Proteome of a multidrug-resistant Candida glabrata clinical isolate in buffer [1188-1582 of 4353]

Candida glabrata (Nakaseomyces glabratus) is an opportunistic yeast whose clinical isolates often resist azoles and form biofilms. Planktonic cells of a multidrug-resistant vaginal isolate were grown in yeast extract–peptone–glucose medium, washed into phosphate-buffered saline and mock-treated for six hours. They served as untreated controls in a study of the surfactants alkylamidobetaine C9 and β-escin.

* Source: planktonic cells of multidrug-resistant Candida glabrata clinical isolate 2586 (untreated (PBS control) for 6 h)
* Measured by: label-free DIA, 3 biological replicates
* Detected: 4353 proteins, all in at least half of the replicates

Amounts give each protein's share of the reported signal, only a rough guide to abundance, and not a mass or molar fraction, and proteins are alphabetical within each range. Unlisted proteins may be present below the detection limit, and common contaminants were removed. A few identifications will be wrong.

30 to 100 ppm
* ACO2 Aconitate hydratase, mitochondrial [Q6FUL9]
* ACP1 Acyl carrier protein [Q6FW23]
* ADH6 alcohol dehydrogenase (NADP(+)) [Q6FRQ0]
* ALD5 Aldehyde dehydrogenase 5, mitochondrial [Q6FPK0]
* AP1 bZip transcription factor GAP1 [Q6FRZ8]
* AP5 BZIP domain-containing protein [Q6FME2]
* APT1 adenine phosphoribosyltransferase [Q6FSX4]
* ATG21 Autophagy-related protein 21 [Q6FRU4]
* CAGL0A01023g Nicotinamide-nucleotide adenylyltransferase [Q6FXW7]
* CAGL0A01958g Programmed cell death protein 2 C-terminal domain-containing protein [Q6FY10]
* CAGL0A02409g Protein PAL1 [Q6FY33]
* CAGL0A02926g Vacuolar protein sorting-associated protein 74 [Q6FY49]
* CAGL0A03058g Rho-GAP domain-containing protein [Q6FYB5]
* CAGL0A04191g Protein transport protein Sec61 subunit beta [Q6FY86]
* CAGL0A04213g RRM domain-containing protein [Q6FY85]
* CAGL0A04257g Uncharacterized protein [Q6FY83]
* CAGL0A04301g protein-serine/threonine phosphatase [Q6FXT5]
* CAGL0B00352g KRR1 small subunit processome component [Q6FX69]
* CAGL0B01815g Ribosomal protein [Q6FXD4]
* CAGL0B02167g Large ribosomal subunit protein uL3m [Q6FXB8]
* CAGL0B02189g Importin N-terminal domain-containing protein [Q6FXG2]
* CAGL0B02299g Transcription initiation factor TFIID subunit 8 [Q6FXF7]
* CAGL0B02585g Reticulon-like protein [Q6FXE4]
* CAGL0B02755g Uncharacterized protein [B4UMX6]
* CAGL0B03509g non-specific serine/threonine protein kinase [Q6FXJ1]
* CAGL0B03663g Citrate synthase [Q6FXR4]
* CAGL0B04015g choline-phosphate cytidylyltransferase [Q6FXQ0]
* CAGL0B04213g Regulator of the glycerol channel 1 [Q6FXP2]
* CAGL0B04543g Mitochondrial carnitine carrier [Q6FXM7]
* CAGL0C01243g histidinol-phosphate transaminase [Q6FX16]
* CAGL0C01419g RRM domain-containing protein [Q6FX08]
* CAGL0C01435g Ribosomal protein [B4UMY1]
* CAGL0C01529g Nuclear cap-binding protein subunit 2 [Q6FX03]
* CAGL0C01661g Diphthine methyltransferase [Q6FWZ7]
* CAGL0C02387g Uncharacterized protein [Q6FWW4]
* CAGL0C02739g Protein FUN14 [Q6FWU8]
* CAGL0C03003g Uncharacterized protein [Q6FWT6]
* CAGL0C04609g Ubiquitin carboxyl-terminal hydrolase [Q6FWL9]
* CAGL0C05093g Dipeptidyl peptidase 3 [Q6FWJ9]
* CAGL0D00814g SUMO-conjugating enzyme UBC9 [Q6FWE5]
* CAGL0D01320g Phosphotyrosine protein phosphatase I domain-containing protein [Q6FWC2]
* CAGL0D01496g Core domain-containing protein [Q6FWB4]
* CAGL0D01540g Uncharacterized protein [Q6FWB2]
* CAGL0D02156g Glucosamine 6-phosphate N-acetyltransferase [Q6FW86]
* CAGL0D03036g Amino acid transporter transmembrane domain-containing protein [Q6FW46]
* CAGL0D03454g Ribosome-interacting GTPase 2 [Q6FW28]
* CAGL0D03740g Uncharacterized protein [Q6FW16]
* CAGL0D04268g AAA+ ATPase domain-containing protein [Q6FVZ3]
* CAGL0D04312g Upf1 domain-containing protein [Q6FVZ1]
* CAGL0D04884g Uncharacterized protein [Q6FVX0]
* CAGL0D05412g Small ribosomal subunit protein uS5m [Q6FVV0]
* CAGL0D05808g dynamin GTPase [Q6FVT2]
* CAGL0D06006g DNA repair protein RAD7 [Q6FVS5]
* CAGL0E00451g General negative regulator of transcription subunit 1 [Q6FVN7]
* CAGL0E00847g SEC7 domain-containing protein [Q6FVM0]
* CAGL0E01045g SH3 domain-containing protein [Q6FVL1]
* CAGL0E01199g ENTH domain-containing protein [Q6FVK4]
* CAGL0E01221g RWD domain-containing protein [Q6FVK3]
* CAGL0E01397g TBP-associated factor 12 [Q6FVJ5]
* CAGL0E02167g Ubiquitin-like domain-containing protein [Q6FVG0]
* CAGL0E02453g DNA-directed RNA polymerase RBP11-like dimerisation domain-containing protein [Q6FVE8]
* CAGL0E03069g Uncharacterized protein [Q6FVC1]
* CAGL0E03113g Ras-related protein RSR1 [Q6FVC0]
* CAGL0E05478g DNA-directed RNA polymerase subunit [Q6FV17]
* CAGL0E05500g DNA-directed RNA polymerase subunit [Q6FV16]
* CAGL0E06072g Uncharacterized protein [Q6FUZ1]
* CAGL0E06380g ATP-dependent (S)-NAD(P)H-hydrate dehydratase [Q6FUX7]
* CAGL0F00671g Myosin-2 [Q6FUU1]
* CAGL0F01155g Structural maintenance of chromosomes protein 5 [Q6FUS0]
* CAGL0F01243g Letm1 RBD domain-containing protein [Q6FUR6]
* CAGL0F02365g Factor arrest protein 7 [Q6FUM1]
* CAGL0F02673g DNA-directed RNA polymerase subunit [Q6FUK8]
* CAGL0F02695g Large ribosomal subunit protein uL23m [Q6FUK7]
* CAGL0F03421g Protein Zds1 C-terminal domain-containing protein [Q6FUH6]
* CAGL0F03707g non-specific serine/threonine protein kinase [Q6FUG3]
* CAGL0F03729g DnaJ-related protein SCJ1 [Q6FUG2]
* CAGL0F04103g DUF2423 domain-containing protein [Q6FUE5]
* CAGL0F04345g Anoctamin transmembrane domain-containing protein [Q6FUD4]
* CAGL0F04785g Uncharacterized protein [Q6FUB5]
* CAGL0F05071g Enoyl-CoA hydratase/isomerase domain-containing protein [Q6FUA2]
* CAGL0F05181g Vacuolar protein sorting-associated protein 52 [Q6FU97]
* CAGL0F05269g Cell division control protein 42 [Q6FU93]
* CAGL0F06237g MADS-box domain-containing protein [Q6FU54]
* CAGL0F06501g Arginine biosynthesis bifunctional protein ArgJ, mitochondrial [Q6FU44]
* CAGL0F07139g RNA helicase [Q6FU15]
* CAGL0F07689g LNS2/PITP domain-containing protein [Q6FTZ2]
* CAGL0F08679g Transcription initiation factor IIF subunit beta [Q6FTU8]
* CAGL0F08965g Aldehyde dehydrogenase domain-containing protein [Q6FTT7]
* CAGL0F09075g Serine/threonine-protein kinase SCH9 [Q6FTT2]
* CAGL0G00506g Antiviral helicase SLH1 [Q6FTQ7]
* CAGL0G00528g Bromo domain-containing protein [Q6FTQ6]
* CAGL0G01672g PCI domain-containing protein [Q6FTL1]
* CAGL0G02255g Elongation factor 1 alpha-like protein [Q6FTI4]
* CAGL0G02497g Uncharacterized protein [Q6FTH3]
* CAGL0G03245g IML2-like protein CAGL0G03245g [Q6FTE0]
* CAGL0G03751g Uncharacterized protein [Q6FTB7]
* CAGL0G03773g Pore membrane protein of 33 kDa [Q6FTB6]
* CAGL0G04675g 37S ribosomal protein RSM28, mitochondrial [Q6FT81]
* CAGL0G04917g Iron-sulfur cluster biogenesis chaperone, mitochondrial [Q6FT70]
* CAGL0G05115g LSM complex subunit LSm2 [Q6FT61]
* CAGL0G05357g NAD(P)H-hydrate epimerase [Q6FT51]
* CAGL0G05742g RRM domain-containing protein [Q6FT33]
* CAGL0G06138g non-specific serine/threonine protein kinase [Q6FT15]
* CAGL0G06776g Large ribosomal subunit protein bL32m [Q6FSY9]
* CAGL0G07513g Protein ATP12, mitochondrial [Q6FSV6]
* CAGL0G08558g GTP-binding protein RHO3 [Q6FSR0]
* CAGL0G09020g cAMP-dependent protein kinase [Q6FSP1]
* CAGL0G09339g Xylulose kinase [Q6FSM6]
* CAGL0G09933g Sm protein F [Q6FSK2]
* CAGL0H00308g PWWP domain-containing protein [Q6FSI3]
* CAGL0H00660g 2Fe-2S ferredoxin-type domain-containing protein [Q6FSG7]
* CAGL0H01221g CID domain-containing protein [Q6FSE3]
* CAGL0H01309g sphinganine-1-phosphate aldolase [Q6FSD9]
* CAGL0H02695g glycogenin glucosyltransferase [Q6FS82]
* CAGL0H02783g Nucleolar protein Dnt1-like N-terminal domain-containing protein [Q6FS79]
* CAGL0H03267g RRM domain-containing protein [Q6FS59]
* CAGL0H03333g Mitochondrial pyruvate carrier [Q6FS56]
* CAGL0H04169g Cystathionine gamma-synthase [Q6FS18]
* CAGL0H04565g 37S ribosomal protein MRP21, mitochondrial [Q6FS01]
* CAGL0H04691g Large ribosomal subunit protein bL33m [B4UN08]
* CAGL0H05093g Elongator complex protein 1 [Q6FRX7]
* CAGL0H06457g A-factor-processing enzyme [Q6FRR8]
* CAGL0H06677g Sugar utilization regulatory protein IMP2 [Q6FRQ8]
* CAGL0H06743g Cytochrome c oxidase assembly factor 1 [Q6FRQ5]
* CAGL0H06985g U3 small nucleolar RNA-associated protein 14 [Q6FRP4]
* CAGL0H07051g asparaginase [Q6FRP1]
* CAGL0H08349g VLRF1 domain-containing protein [Q6FRI2]
* CAGL0H08371g Uroporphyrinogen decarboxylase [Q6FRI1]
* CAGL0H09086g RRM domain-containing protein [Q6FRF0]
* CAGL0H09636g 4-hydroxy-4-methyl-2-oxoglutarate aldolase [Q6FRC7]
* CAGL0H09724g CP-type G domain-containing protein [Q6FRC3]
* CAGL0H10406g tRNA/rRNA methyltransferase SpoU type domain-containing protein [Q6FR94]
* CAGL0I01826g U3 small nucleolar ribonucleoprotein protein IMP3 [Q6FR14]
* CAGL0I02398g 60S ribosomal export protein NMD3 [Q6FQY8]
* CAGL0I02772g Trafficking protein particle complex subunit 33 [Q6FQX3]
* CAGL0I02926g PUM-HD domain-containing protein [Q6FQW6]
* CAGL0I02992g Activator of Hsp90 ATPase AHSA1-like N-terminal domain-containing protein [Q6FQW3]
* CAGL0I03674g PCI domain-containing protein [Q6FQT6]
* CAGL0I03740g 2-dehydropantoate 2-reductase [Q6FQT3]
* CAGL0I04290g Threonylcarbamoyl-AMP synthase [Q6FQQ9]
* CAGL0I05258g Chromatin structure-remodeling complex protein RSC8 [Q6FQL5]
* CAGL0I05412g Nucleoporin NUP120 [Q6FQL0]
* CAGL0I06402g Vacuolar protein sorting-associated protein 4 [Q6FQG5]
* CAGL0I06688g TATA-box-binding protein [Q6FQF4]
* CAGL0I06985g Fe repressor of activation 2 [Q6FQE1]
* CAGL0I07513g non-specific serine/threonine protein kinase [Q6FQB9]
* CAGL0I07535g Uncharacterized protein [Q6FQB8]
* CAGL0I07975g Brix domain-containing protein [Q6FQ98]
* CAGL0I08085g Succinate dehydrogenase assembly factor 2, mitochondrial [Q6FQ93]
* CAGL0I08569g Conserved oligomeric Golgi complex subunit 3 [Q6FQ73]
* CAGL0I09240g Alpha N-terminal protein methyltransferase 1 [Q6FQ46]
* CAGL0I09350g C2H2-type domain-containing protein [Q6FQ41]
* CAGL0I09548g Small ribosomal subunit protein mS29 [Q6FQ32]
* CAGL0I10582g Transport and Golgi organization protein 2 [Q6FPZ4]
* CAGL0I10923g Lipoyl synthase, mitochondrial [Q6FPY0]
* CAGL0J00649g Homoserine kinase [Q6FPV4]
* CAGL0J00671g Mitochondrial-processing peptidase subunit alpha [Q6FPV3]
* CAGL0J01309g Chromatin structure-remodeling complex subunit RSC7 [Q6FPS6]
* CAGL0J02068g Thioredoxin domain-containing protein [Q6FPP9]
* CAGL0J02200g RRM domain-containing protein [F2Z6F7]
* CAGL0J02420g DNA-directed RNA polymerase II subunit RPB3 [Q6FPN4]
* CAGL0J02750g J domain-containing protein [Q6FPM0]
* CAGL0J02794g Complex 1 LYR protein domain-containing protein [Q6FPL9]
* CAGL0J02816g uS12 prolyl 3,4-dihydroxylase [Q6FPL8]
* CAGL0J02904g CBM21 domain-containing protein [Q6FPL4]
* CAGL0J03102g General negative regulator of transcription subunit 4 [Q6FPK5]
* CAGL0J03124g Protein ARG5,6, mitochondrial [Q6FPK4]
* CAGL0J03344g U three protein 7 [Q6FPJ4]
* CAGL0J03520g PPIase cyclophilin-type domain-containing protein [Q6FPI7]
* CAGL0J03718g TRUD domain-containing protein [Q6FPH8]
* CAGL0J04114g Mitochondrial 2-oxodicarboxylate carrier 1 [Q6FPG0]
* CAGL0J04510g Cell division control protein 73 C-terminal domain-containing protein [Q6FPE2]
* CAGL0J04598g dihydroorotase [Q6FPD8]
* CAGL0J04928g ATP-dependent RNA helicase DOB1 [Q6FPC4]
* CAGL0J05258g Large ribosomal subunit protein bL17m C-terminal fungi domain-containing protein [Q6FPB1]
* CAGL0J05302g Mitochondrial peculiar membrane protein 1 [Q6FPA9]
* CAGL0J06006g Prefoldin subunit 4 [Q6FP77]
* CAGL0J06204g oxaloacetate tautomerase [Q6FP68]
* CAGL0J06314g D-2-hydroxyglutarate dehydrogenase, mitochondrial [Q6FP63]
* CAGL0J06930g 37S ribosomal protein MRP51, mitochondrial [Q6FP37]
* CAGL0J06974g Histone deacetylase domain-containing protein [Q6FP35]
* CAGL0J07084g D-isomer specific 2-hydroxyacid dehydrogenase NAD-binding domain-containing protein [Q6FP30]
* CAGL0J07172g Calponin-homology (CH) domain-containing protein [Q6FP26]
* CAGL0J07766g DNA-directed RNA polymerase I subunit RPA49 [Q6FNZ9]
* CAGL0J07810g Protein NRD1 [Q6FNZ7]
* CAGL0J08140g 1-phosphatidylinositol 4-kinase [Q6FNY2]
* CAGL0J08657g PPM-type phosphatase domain-containing protein [Q6FNW0]
* CAGL0J08800g Purine nucleoside phosphorylase [Q6FNV3]
* CAGL0J09526g ERCC4 domain-containing protein [Q6FNS1]
* CAGL0J09724g 54S ribosomal protein L11, mitochondrial [Q6FNR2]
* CAGL0J10692g Protein phosphatase [Q6FNL8]
* CAGL0J10934g BSD domain-containing protein [Q6FNK7]
* CAGL0J11154g RRM domain-containing protein [Q6FNJ7]
* CAGL0J11198g 54S ribosomal protein L22, mitochondrial [Q6FNJ5]
* CAGL0J11880g V-type proton ATPase subunit D [Q6FNG4]
* CAGL0K00429g GPN-loop GTPase [Q6FNF1]
* CAGL0K00539g MHD domain-containing protein [Q6FNE6]
* CAGL0K01023g 37S ribosomal protein MRP13, mitochondrial [Q6FNC5]
* CAGL0K01045g Translation initiation factor eIF2B subunit delta [Q6FNC4]
* CAGL0K01177g Prefoldin subunit 3 [Q6FNB9]
* CAGL0K01243g Large ribosomal subunit protein mL59 domain-containing protein [Q6FNB6]
* CAGL0K01705g Phosphoglycerate mutase [Q6FN95]
* CAGL0K01749g PH domain-containing protein [Q6FN93]
* CAGL0K01837g 3-oxo-5-alpha-steroid 4-dehydrogenase C-terminal domain-containing protein [Q6FN89]
* CAGL0K02541g ribose-phosphate diphosphokinase [Q6FN58]
* CAGL0K03421g phosphoglucomutase (alpha-D-glucose-1,6-bisphosphate-dependent) [Q6FN21]
* CAGL0K03861g Histone-binding protein RBBP4-like N-terminal domain-containing protein [Q6FN01]
* CAGL0K04389g Chromatin structure-remodeling complex subunit RSC1 [Q6FMX8]
* CAGL0K04719g Glycine zipper 2TM domain-containing protein [Q6FMW3]
* CAGL0K05555g Bud site selection protein 21 [Q6FMS7]
* CAGL0K07436g Citrate/oxoglutarate carrier protein [Q6FMK0]
* CAGL0K08360g tRNA (uracil(54)-C(5))-methyltransferase [Q6FMF9]
* CAGL0K08888g Translation initiation factor eIF2B subunit gamma [Q6FMD7]
* CAGL0K09240g Uncharacterized protein [Q6FMC3]
* CAGL0K09350g Association with the SNF1 complex (ASC) domain-containing protein [Q6FMB8]
* CAGL0K09768g Small ribosomal subunit protein uS4m [Q6FMA1]
* CAGL0K10472g ABC transporter domain-containing protein [Q6FM70]
* CAGL0K10494g Ubiquitin carboxyl-terminal hydrolase [Q6FM69]
* CAGL0K10626g Glycogen [starch] synthase [Q6FM65]
* CAGL0K10648g Uncharacterized protein [Q6FM64]
* CAGL0K10912g Large ribosomal subunit protein bL28m [Q6FM54]
* CAGL0K11374g CID domain-containing protein [Q6FM34]
* CAGL0K11814g Nitrogen regulatory protein areA GATA-like domain-containing protein [Q6FM15]
* CAGL0K13024g Hyphally-regulated cell wall protein N-terminal domain-containing protein [Q6FLW1]
* CAGL0L00341g rRNA-processing protein EBP2 [Q6FLV6]
* CAGL0L00385g Prefoldin subunit 5 [Q6FLV4]
* CAGL0L00803g CBM21 domain-containing protein [Q6FLT5]
* CAGL0L00825g Arf-GAP domain-containing protein [Q6FLT4]
* CAGL0L01397g DNA replication licensing factor MCM3 [Q6FLR1]
* CAGL0L02035g Malic enzyme [Q6FLN6]
* CAGL0L02387g Prefoldin subunit 2 [Q6FLM0]
* CAGL0L02585g Myb-like DNA-binding protein BAS1 [Q6FLL1]
* CAGL0L02849g DNA-directed RNA polymerase subunit beta [Q6FLJ9]
* CAGL0L04048g Mitochondrial import receptor subunit TOM70 [Q6FLE4]
* CAGL0L04224g Large ribosomal subunit protein uL13m [Q6FLD6]
* CAGL0L04422g Nudix hydrolase domain-containing protein [Q6FLC7]
* CAGL0L04444g Golgi to ER traffic protein 4 [Q6FLC6]
* CAGL0L04862g Nucleoporin Nup54 alpha-helical domain-containing protein [Q6FLA7]
* CAGL0L05082g Uncharacterized protein [Q6FL99]
* CAGL0L05126g V-type proton ATPase subunit C [Q6FL97]
* CAGL0L05170g Ribosomal RNA-processing protein 14 [Q6FL95]
* CAGL0L05258g Sulfiredoxin [Q6FL91]
* CAGL0L06930g Small EDRK-rich factor-like N-terminal domain-containing protein [Q6FL16]
* CAGL0L08492g Uncharacterized protein [Q6FKU8]
* CAGL0L08800g Coatomer subunit zeta [Q6FKT6]
* CAGL0L09757g Uncharacterized protein [Q6FKP8]
* CAGL0L10516g Ribosome production factor 2 homolog [Q6FKM0]
* CAGL0L11088g Broad-specificity phosphatase [Q6FKJ4]
* CAGL0L11594g Serine/threonine-protein kinase RIO1 [Q6FKH2]
* CAGL0L11924g DNA 5'-3' helicase [Q6FKF8]
* CAGL0L12188g Structural maintenance of chromosomes protein [Q6FKE6]
* CAGL0L12452g Ketopantoate reductase C-terminal domain-containing protein [Q6FKD5]
* CAGL0L12672g RRM domain-containing protein [Q6FKC5]
* CAGL0M00462g TATA element modulatory factor 1 TATA binding domain-containing protein [Q6FK79]
* CAGL0M01298g GPI-anchor transamidase [Q6FK43]
* CAGL0M01782g Vesicular-fusion protein SEC18 [Q6FK22]
* CAGL0M02981g phosphopentomutase [Q6FJW8]
* CAGL0M03883g Small ribosomal subunit protein uS11m [Q6FJS9]
* CAGL0M03905g Kri1-like C-terminal domain-containing protein [Q6FJS8]
* CAGL0M03949g DNL-type domain-containing protein [Q6FJS6]
* CAGL0M03993g Replication factor A protein 2 [Q6FJS4]
* CAGL0M04059g prephenate dehydratase [Q6FJS1]
* CAGL0M04279g Small-subunit processome Utp12 domain-containing protein [Q6FJR1]
* CAGL0M04367g Choline kinase N-terminal domain-containing protein [Q6FJQ7]
* CAGL0M05005g Transcription initiation factor TFIID subunit 9 [Q6FJM9]
* CAGL0M05335g TFIID subunit TAF5 NTD2 domain-containing protein [Q6FJL6]
* CAGL0M05489g Uncharacterized protein [Q6FJK9]
* CAGL0M06127g Translocation protein SEC66 [Q6FJI1]
* CAGL0M06633g Altered inheritance of mitochondria protein 19, mitochondrial [Q6FJF8]
* CAGL0M06721g DNA/pantothenate metabolism flavoprotein C-terminal domain-containing protein [Q6FJF4]
* CAGL0M06853g Bacterial surface antigen (D15) domain-containing protein [Q6FJE9]
* CAGL0M07447g Sugar phosphate phosphatase [Q6FJC2]
* CAGL0M07612g Amine oxidase domain-containing protein [Q6FJB5]
* CAGL0M08338g Large ribosomal subunit protein uL14m [Q6FJ86]
* CAGL0M08756g Glycoside hydrolase family 5 domain-containing protein [Q6FJ68]
* CAGL0M09020g Succinate/fumarate mitochondrial transporter [Q6FJ57]
* CAGL0M09273g Uncharacterized protein [Q6FJ47]
* CAGL0M09603g Small ribosomal subunit protein uS8m [Q6FJ32]
* CAGL0M09889g Uncharacterized protein [Q6FJ18]
* CAGL0M10065g PITH domain-containing protein [Q6FJ10]
* CAGL0M10659g Uncharacterized protein [Q6FIY4]
* CAGL0M11154g CCAAT-binding factor domain-containing protein [Q6FIW9]
* CAGL0M11374g SWI/SNF complex subunit SWI3 [Q6FIV9]
* CAGL0M11660g glycerol-1-phosphatase [Q6FIU6]
* CAGL0M11968g Cell division control protein 24 [Q6FIT2]
* CAGL0M12210g BolA-like protein [Q6FIS1]
* CAGL0M12232g Altered inheritance of mitochondria protein 1 [Q6FIS0]
* CAGL0M13629g Uncharacterized protein [Q6FIK8]
* CAGL0M13915g Methyltransferase [Q6FIJ5]
* CBR1 NADH-cytochrome b5 reductase 1 [Q6FLT3]
* CCR4 CCR4-Not complex 3'-5'-exoribonuclease subunit Ccr4 [Q6FRT2]
* CDR1 Pleiotropic ABC efflux transporter of multiple drugs CDR1 [Q6FK23]
* CET1 mRNA-capping enzyme subunit beta [Q6FUZ2]
* CKA2 Casein kinase II subunit alpha [Q6FTJ4]
* CNA1 Serine/threonine-protein phosphatase [Q6FKJ3]
* COX12 Cytochrome c oxidase subunit [Q6FY72]
* COX23 Cytochrome c oxidase-assembly factor COX23, mitochondrial [Q6FQX5]
* CSE2 Mediator of RNA polymerase II transcription subunit 9 [Q6FQJ5]
* CSM3 Chromosome segregation in meiosis protein 3 [Q6FU57]
* CST6 BZIP domain-containing protein [Q6FQL9]
* CYM1 Presequence protease, mitochondrial [Q6FUI7]
* DPH5 Diphthine methyl ester synthase [Q6FXK9]
* DUS3 tRNA-dihydrouridine(47) synthase [NAD(P)(+)] [Q6FJ14]
* EDC1 Enhancer of mRNA-decapping protein 1 [Q6FQE3]
* EFG1 rRNA-processing protein EFG1 [Q6FTQ8]
* ERG9 Squalene synthase [Q9HGZ6]
* ETT1 Enhancer of translation termination 1 [Q6FKN4]
* FEN1 Flap endonuclease 1 [Q6FM28]
* FYV4 Small ribosomal subunit protein mS41 [Q6FW13]
* GAL11 Mediator of RNA polymerase II transcription subunit 15 [Q6FRS9]
* HAA1 Transcription factor HAA1 [Q6FKR3]
* HDA1 Histone deacetylase [Q6FPJ0]
* HFD1 Aldehyde dehydrogenase [Q6FN17]
* HOG1 Mitogen-activated protein kinase HOG1 [Q6FIU2]
* IML2 Inclusion body clearance protein IML2 [Q6FJV9]
* ISN1 IMP-specific 5'-nucleotidase 1 [Q6FLD4]
* KRE2 Uncharacterized protein [Q6FRM5]
* LOC1 60S ribosomal subunit assembly/export protein LOC1 [Q6FUM3]
* MAK5 ATP-dependent RNA helicase MAK5 [Q6FY67]
* MAS1 mitochondrial processing peptidase [Q6FS80]
* MCA1 Metacaspase-1 [Q6FPX9]
* MCM7 DNA replication licensing factor MCM7 [Q6FJL2]
* MDV1 Mitochondrial division protein 1 [Q6FT96]
* MED2 Mediator of RNA polymerase II transcription subunit 2 [Q6FWM4]
* MET22 3'(2'),5'-bisphosphate nucleotidase [Q6FWJ2]
* MET7 Folylpolyglutamate synthase [Q6FPH6]
* MEU1 S-methyl-5'-thioadenosine phosphorylase [Q6FW39]
* MIC27 MICOS complex subunit MIC27 [Q6FSZ7]
* MP65 Family 17 glucosidase SCW4 [Q6FIK0]
* MRD1 Multiple RNA-binding domain-containing protein 1 [Q6FXP4]
* MRI1 Methylthioribose-1-phosphate isomerase [Q6FVY2]
* MRPL2 Large ribosomal subunit protein bL27m [Q6FS31]
* NAR1 Cytosolic Fe-S cluster assembly factor NAR1 [Q6FP07]
* NCE103 Carbonic anhydrase [Q6FTL6]
* NOG1 Nucleolar GTP-binding protein 1 [Q6FRV0]
* NOP16 Nucleolar protein 16 [Q76IQ1]
* nup116 Peptidase S59 domain-containing protein [Q6FU56]
* OCT1 Mitochondrial intermediate peptidase [Q6FW88]
* PAM17 Presequence translocated-associated motor subunit PAM17, mitochondrial [Q6FJJ0]
* PDR1 Transcription factor PDR1 [Q6FXU7]
* PDR16 SEC14 homolog 3 [Q6FP14]
* PEX11 Peroxisomal membrane protein PMP27 [Q6FW65]
* PEX23 Peroxin/Ferlin domain-containing protein [Q6FTU9]
* PHO2 Homeobox domain-containing protein [Q6FKZ3]
* PHO8 Alkaline phosphatase [Q6FRM7]
* PIM1 Lon protease homolog, mitochondrial [Q6FPE6]
* PIR2 Cell wall mannoprotein PIR1-like C-terminal domain-containing protein [Q6FQH5]
* PPN1 Endopolyphosphatase [Q6FMQ0]
* PRS5 ribose-phosphate diphosphokinase [Q6FWJ5]
* RAD50 DNA repair protein RAD50 [Q6FNZ8]
* RBK1 Ribokinase [Q6FKW0]
* RCF1 Respiratory supercomplex factor 1, mitochondrial [Q6FSW5]
* RIB1 GTP cyclohydrolase II [Q6FUD7]
* RLP24 Ribosome biogenesis protein RLP24 [Q6FPU0]
* RMD9 RNA-binding protein RMD9, mitochondrial [Q6FU02]
* RML2 Large ribosomal subunit protein uL2m [Q6FNG5]
* RPB2 DNA-directed RNA polymerase II subunit RPB2 [Q6FLD5]
* RPM2 Uncharacterized protein [Q6FQG6]
* RRI1 COP9 signalosome complex subunit 5 [Q6FT36]
* RSM10 Small ribosomal subunit protein uS10m [Q6FM05]
* RTF1 Plus3 domain-containing protein [Q6FRL1]
* SCM4 SCM4 [Q6FMY3]
* SEC12 Guanine nucleotide-exchange factor SEC12 [Q6FIY2]
* SEC16 COPII coat assembly protein SEC16 [Q6FRV6]
* SEC241 Protein transport protein SEC24-1 [Q6FX11]
* SEC61 Protein transport protein SEC61 subunit alpha [Q6FRY3]
* SEC9 Protein transport protein SEC9 [Q6FY22]
* SIN3 Histone deacetylase interacting domain-containing protein [Q6FVE7]
* SIN4 Mediator of RNA polymerase II transcription subunit 16 [Q6FP10]
* SIP5 Protein SIP5 [Q6FR54]
* SIR4 Sir4 SID domain-containing protein [Q6FM33]
* SLC1 1-acyl-sn-glycerol-3-phosphate acyltransferase [Q6FQR8]
* SLT2 Mitogen-activated protein kinase [Q6FPV9]
* SNF1 Carbon catabolite-derepressing protein kinase [Q00372]
* SNF2 Transcription regulatory protein SNF2 [Q6FJN8]
* SPC29 Spindle pole component 29 [Q6FP43]
* SPE4 PABS domain-containing protein [Q6FJP6]
* SPP2 Pre-mRNA-splicing factor SPP2 [Q6FMB1]
* SPT6 Transcription elongation factor SPT6 [Q6FLB1]
* SSN2 Mediator of RNA polymerase II transcription subunit 13 [Q6FNM7]
* SSR1 CFEM domain-containing protein [Q6FRS0]
* SUR2 Fatty acid hydroxylase domain-containing protein [Q6FSD6]
* TOP2 DNA topoisomerase 2 [O93794]
* TPD3 Protein phosphatase PP2A regulatory subunit A [Q6FUS9]
* TRM82 tRNA (guanine-N(7)-)-methyltransferase non-catalytic subunit TRM82 [Q6FVL4]
* TRP2 anthranilate synthase [Q6FQM6]
* TRX3 Thioredoxin domain-containing protein [Q6FVN1]
* TSA1 thioredoxin-dependent peroxiredoxin [Q6FMP9]
* UFD1 Ubiquitin fusion degradation protein 1 [Q6FNY4]
* VAC8 Vacuolar protein 8 [Q6FJV1]
* VPS24 Vacuolar protein-sorting-associated protein 24 [Q6FLP5]
* YGK3 Protein kinase domain-containing protein [Q6FVI2]
* YME2 Mitochondrial escape protein 2 [Q6FIK2]
* YPS10 Peptidase A1 domain-containing protein [Q6FVH4]
* YTM1 Ribosome biogenesis protein YTM1 [Q6FKK3]